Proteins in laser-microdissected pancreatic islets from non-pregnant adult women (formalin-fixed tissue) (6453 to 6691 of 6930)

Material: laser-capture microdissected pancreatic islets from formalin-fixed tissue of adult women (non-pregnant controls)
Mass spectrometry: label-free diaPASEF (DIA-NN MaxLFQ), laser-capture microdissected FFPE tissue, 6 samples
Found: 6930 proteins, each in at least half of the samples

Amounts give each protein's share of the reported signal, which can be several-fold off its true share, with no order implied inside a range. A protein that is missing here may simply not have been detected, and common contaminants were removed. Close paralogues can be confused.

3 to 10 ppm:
Gene	Description
A2ML1	Alpha-2-macroglobulin-like protein 1
AAR2	Protein AAR2 homolog
ABCC10	ATP-binding cassette sub-family C member 10
ABCC6	ATP-binding cassette sub-family C member 6
ACSF2	Medium-chain acyl-CoA ligase ACSF2, mitochondrial
ADA	Adenosine deaminase
ADAM15	Disintegrin and metalloproteinase domain-containing protein 15
ADCK1	AarF domain-containing protein kinase 1
ADCY5	Adenylate cyclase type 5
AIG1	Androgen-induced gene 1 protein
AKAP1	A-kinase anchor protein 1, mitochondrial
ALDH1A3	Retinaldehyde dehydrogenase 3
ALKBH3	Alpha-ketoglutarate-dependent dioxygenase alkB homolog 3
ANKRD22	Ankyrin repeat domain-containing protein 22
ANKRD27	Ankyrin repeat domain-containing protein 27
ANKRD44	Serine/threonine-protein phosphatase 6 regulatory ankyrin repeat subunit B
ANO8	Anoctamin-8
AP4B1	AP-4 complex subunit beta-1
APLP1	Amyloid beta precursor like protein 1
ARHGAP27	Rho GTPase-activating protein 27
ARHGAP4	Rho GTPase-activating protein 4
ARHGAP45	Rho GTPase-activating protein 45
ARHGEF9	Rho guanine nucleotide exchange factor 9
AS3MT	Arsenite methyltransferase
AVEN	Cell death regulator Aven
B3GALNT2	UDP-GalNAc:beta-1,3-N-acetylgalactosaminyltransferase 2
B3GALT5	Beta-1,3-galactosyltransferase 5
B3GNT3	N-acetyllactosaminide beta-1,3-N-acetylglucosaminyltransferase 3
B3GNT7	UDP-GlcNAc:betaGal beta-1,3-N-acetylglucosaminyltransferase 7
B3GNT8	UDP-GlcNAc:betaGal beta-1,3-N-acetylglucosaminyltransferase 8
B4GALNT3	Beta-1,4-N-acetylgalactosaminyltransferase 3
BAIAP2L1	BAR/IMD domain-containing adapter protein 2-like 1
BMP5	Bone morphogenetic protein 5
BMP8B/BMP8A	Bone morphogenetic protein 8B
BTBD17	BTB/POZ domain-containing protein 17
C1QB	Complement C1q subcomponent subunit B
C6orf120	UPF0669 protein C6orf120
C8orf33	UPF0488 protein C8orf33
CACNA1C	Voltage-dependent L-type calcium channel subunit alpha-1C
CALCOCO1	Calcium-binding and coiled-coil domain-containing protein 1
CASP4	Caspase-4
CCDC28A	Coiled-coil domain-containing protein 28A
CDH10	Cadherin-10
CDH6	Cadherin-6
CDK1	Cyclin-dependent kinase 1
CDS1	Phosphatidate cytidylyltransferase 1
CEP44	Centrosomal protein of 44 kDa
CIZ1	Cip1-interacting zinc finger protein
CKMT2	Creatine kinase S-type, mitochondrial
CLCN6	H(+)/Cl(-) exchange transporter 6
CLEC3B	Tetranectin
CNNM2	Metal transporter CNNM2
CNNM4	Metal transporter CNNM4
CRACD	Capping protein-inhibiting regulator of actin dynamics
CRLF3	Cytokine receptor-like factor 3
CRYBG1	Beta/gamma crystallin domain-containing protein 1
CTIF	CBP80/20-dependent translation initiation factor
CTTNBP2	Cortactin-binding protein 2
CUEDC1	CUE domain-containing protein 1
CYP4F11	Cytochrome P450 4F11
DCAF6	DDB1- and CUL4-associated factor 6
DDX55	ATP-dependent RNA helicase DDX55
DENND1A	DENN domain-containing protein 1A
DHRS2	Dehydrogenase/reductase SDR family member 2, mitochondrial
DHX35	Probable ATP-dependent RNA helicase DHX35
DIP2C	Disco-interacting protein 2 homolog C
DNAJC16	DnaJ homolog subfamily C member 16
DOCK8	Dedicator of cytokinesis protein 8
DOP1A	Protein DOP1A
DPH2	2-(3-amino-3-carboxypropyl)histidine synthase subunit 2
DTD2	D-aminoacyl-tRNA deacylase 2
DYNC2LI1	Cytoplasmic dynein 2 light intermediate chain 1
EFHD1	EF-hand domain-containing protein D1
ENTPD6	Ectonucleoside triphosphate diphosphohydrolase 6
EOLA1/EOLA2	Protein EOLA1
ERCC4	DNA repair endonuclease XPF
ERN1	Serine/threonine-protein kinase/endoribonuclease IRE1
EVPL	Envoplakin
FBXW2	F-box/WD repeat-containing protein 2
FBXW8	F-box/WD repeat-containing protein 8
FCGR1A	High affinity immunoglobulin gamma Fc receptor I
FILIP1L	Filamin A-interacting protein 1-like
FMNL1	Formin-like protein 1
FMO1	Flavin-containing monooxygenase 1
FOXO3	Forkhead box protein O3
FPGS	Folylpolyglutamate synthase, mitochondrial
FYN	Tyrosine-protein kinase Fyn
GALNT12	Polypeptide N-acetylgalactosaminyltransferase 12
GALNT16	Polypeptide N-acetylgalactosaminyltransferase 16
GDF10	Growth/differentiation factor 10
GGA3	ADP-ribosylation factor-binding protein GGA3
GLMP	Glycosylated lysosomal membrane protein
GPC4	Glypican-4
GPR39	G-protein coupled receptor 39
GRAMD2B	GRAM domain-containing protein 2B
GREB1	Protein GREB1
GSE1	Genetic suppressor element 1
GTPBP2	GTP-binding protein 2
HAO1	2-Hydroxyacid oxidase 1
HELZ2	3'-5' exoribonuclease HELZ2
HERC3	Probable E3 ubiquitin-protein ligase HERC3
HK3	Hexokinase-3
IBTK	Inhibitor of Bruton tyrosine kinase
IDNK	Probable gluconokinase
IFIT1	Antiviral innate immune response effector IFIT1
IFT46	Intraflagellar transport protein 46 homolog
IFT70A	Intraflagellar transport protein 70A
IGHA2	Immunoglobulin heavy constant alpha 2
IGHV5-51	Immunoglobulin heavy variable 5-51
ING1	Inhibitor of growth protein 1
JUN	Transcription factor Jun
JUNB	Transcription factor JunB
KIAA0513	Uncharacterized protein KIAA0513
KLHDC2	Kelch domain-containing protein 2
KXD1	KxDL motif-containing protein 1
L1CAM	Neural cell adhesion molecule L1
LARGE2	Xylosyl- and glucuronyltransferase LARGE2
LIPC	Hepatic triacylglycerol lipase
LLPH	Protein LLP homolog
LPAR1	Lysophosphatidic acid receptor 1
LRRC58	Leucine-rich repeat-containing protein 58
LRRC8D	Volume-regulated anion channel subunit LRRC8D
LRRTM3	Leucine-rich repeat transmembrane neuronal protein 3
LTBP4	Latent-transforming growth factor beta-binding protein 4
LZTR1	Leucine-zipper-like transcriptional regulator 1
MAGI3	Membrane-associated guanylate kinase, WW and PDZ domain-containing protein 3
MAP3K15	Mitogen-activated protein kinase kinase kinase 15
MAPK8	Mitogen-activated protein kinase 8
MAPKAP1	Target of rapamycin complex 2 subunit MAPKAP1
MB21D2	Nucleotidyltransferase MB21D2
MCM3	DNA replication licensing factor MCM3
MED16	Mediator of RNA polymerase II transcription subunit 16
MED8	Mediator of RNA polymerase II transcription subunit 8
MICU3	Calcium uptake protein 3, mitochondrial
MIF4GD	MIF4G domain-containing protein
MKNK1	MAP kinase-interacting serine/threonine-protein kinase 1
MLX	Max-like protein X
MMP7	Matrilysin
MMP8	Neutrophil collagenase
MRTFA	Myocardin-related transcription factor A
MTHFD2	Bifunctional methylenetetrahydrofolate dehydrogenase/cyclohydrolase, mitochondrial
MYO9B	Unconventional myosin-IXb
NDST2	Bifunctional heparan sulfate N-deacetylase/N-sulfotransferase 2
NLRP2	NACHT, LRR and PYD domains-containing protein 2
NOL10	Nucleolar protein 10
NOL8	Nucleolar protein 8
NRBP2	Nuclear receptor-binding protein 2
NSA2	Ribosome biogenesis protein NSA2 homolog
NSMAF	Protein FAN
NSUN3	tRNA (cytosine(34)-C(5))-methyltransferase, mitochondrial
NUDT8	Mitochondrial coenzyme A diphosphatase NUDT8
OVCA2	Esterase OVCA2
PAN3	PAN2-PAN3 deadenylation complex subunit PAN3
PDCD2	Programmed cell death protein 2
PDCD2L	Programmed cell death protein 2-like
PEG10	Retrotransposon-derived protein PEG10
PEX13	Peroxisomal membrane protein PEX13
PFKFB3	6-phosphofructo-2-kinase/fructose-2,6-bisphosphatase 3
PGGHG	Protein-glucosylgalactosylhydroxylysine glucosidase
PIEZO1	Piezo-type mechanosensitive ion channel component 1
PIK3CB	Phosphatidylinositol 4,5-bisphosphate 3-kinase catalytic subunit beta isoform
PIP5K1A	Phosphatidylinositol 4-phosphate 5-kinase type-1 alpha
PLA2G6	85/88 kDa calcium-independent phospholipase A2
PLD2	Phospholipase D2
PLEKHJ1	Pleckstrin homology domain-containing family J member 1
PMS2	Mismatch repair endonuclease PMS2
POLRMT	DNA-directed RNA polymerase, mitochondrial
PPIC	Peptidyl-prolyl cis-trans isomerase C
PPP1R16A	Protein phosphatase 1 regulatory subunit 16A
PPP1R3F	Protein phosphatase 1 regulatory subunit 3F
PRKAR1B	cAMP-dependent protein kinase type I-beta regulatory subunit
PRRT3	Proline-rich transmembrane protein 3
PTGS1	Prostaglandin G/H synthase 1
PTOV1	Prostate tumor-overexpressed gene 1 protein
PTPN13	Tyrosine-protein phosphatase non-receptor type 13
PXDC1	PX domain-containing protein 1
RAD17	Cell cycle checkpoint protein RAD17
RAF1	RAF proto-oncogene serine/threonine-protein kinase
RASAL1	RasGAP-activating-like protein 1
RASSF4	Ras association domain-containing protein 4
RCL1	RNA 3'-terminal phosphate cyclase-like protein
RDH12	Retinol dehydrogenase 12
RENBP	N-acylglucosamine 2-epimerase
RFK	Riboflavin kinase
RIPK2	Receptor-interacting serine/threonine-protein kinase 2
RNFT2	E3 ubiquitin-protein ligase RNFT2
ROR1	Inactive tyrosine-protein kinase transmembrane receptor ROR1
RPP40	Ribonuclease P protein subunit p40
RPS6KA5	Ribosomal protein S6 kinase alpha-5
RREB1	Ras-responsive element-binding protein 1
RRM1	Ribonucleoside-diphosphate reductase large subunit
RXRG	Retinoic acid receptor RXR-gamma
SBF2	Myotubularin-related protein 13
SERPINF2	Alpha-2-antiplasmin
SHROOM3	Protein Shroom3
SLC16A7	Monocarboxylate transporter 2
SLC25A19	Mitochondrial thiamine pyrophosphate carrier
SLC25A21	Mitochondrial 2-oxodicarboxylate carrier
SLC5A1	Sodium/glucose cotransporter 1
SLFN11	Schlafen family member 11
SMARCD3	SWI/SNF-related matrix-associated actin-dependent regulator of chromatin subfamily D member 3
SMC5	Structural maintenance of chromosomes protein 5
SNPH	Syntaphilin
SNX13	Sorting nexin-13
SP3	Transcription factor Sp3
SPARCL1	SPARC-like protein 1
SPECC1	Cytospin-B
SPIRE1	Protein spire homolog 1
SQLE	Squalene monooxygenase
STARD5	StAR-related lipid transfer protein 5
STAT5A	Signal transducer and activator of transcription 5A
SUMF1	Formylglycine-generating enzyme
SYTL4	Synaptotagmin-like protein 4
TCF12	Transcription factor 12
TDRKH	Tudor and KH domain-containing protein
TEP1	Telomerase protein component 1
THEM4	Acyl-coenzyme A thioesterase THEM4
THEMIS2	Protein THEMIS2
THNSL2	Threonine synthase-like 2
TMCO4	Transmembrane and coiled-coil domain-containing protein 4
TMEM161A	Transmembrane protein 161A
TMEM222	Transmembrane protein 222
TRIM32	E3 ubiquitin-protein ligase TRIM32
TRIM65	E3 ubiquitin-protein ligase TRIM65
TSPYL2	Testis-specific Y-encoded-like protein 2
TSR3	18S rRNA aminocarboxypropyltransferase
UBL3	Ubiquitin-like protein 3
UPF3A	Regulator of nonsense transcripts 3A
USP3	Ubiquitin carboxyl-terminal hydrolase 3
USP32	Ubiquitin carboxyl-terminal hydrolase 32
UTP15	U3 small nucleolar RNA-associated protein 15 homolog
VAV3	Guanine nucleotide exchange factor VAV3
VPS54	Vacuolar protein sorting-associated protein 54
VSIG4	V-set and immunoglobulin domain-containing protein 4
WDR17	WD repeat-containing protein 17
WNT4	Protein Wnt-4
XYLT2	Xylosyltransferase 2
ZFYVE9	Zinc finger FYVE domain-containing protein 9
ZNF516	Zinc finger protein 516